Aedes aegypti Nucleoplasmin core domain-containing protein (5578927)

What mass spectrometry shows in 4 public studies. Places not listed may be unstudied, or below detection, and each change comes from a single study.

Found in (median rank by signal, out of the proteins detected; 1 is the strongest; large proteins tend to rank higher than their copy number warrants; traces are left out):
  Aag-2 cells  no. 5 of 1400 (1 study)
  Aag-2 cells (Aedes aegypti with Chikungunya virus)  no. 10 of 1300 (1 study)
  midgut  no. 280 of 2900 (1 study)
  larva  no. 180 of 860 (1 study)
  adult female  no. 280 of 450 (1 study)
  embryo (Aedes aegypti with Wolbachia pipientis)  no. 450 of 1000 (1 study)
  testis (Aedes aegypti with Wolbachia pipientis)  no. 810 of 2400 (1 study)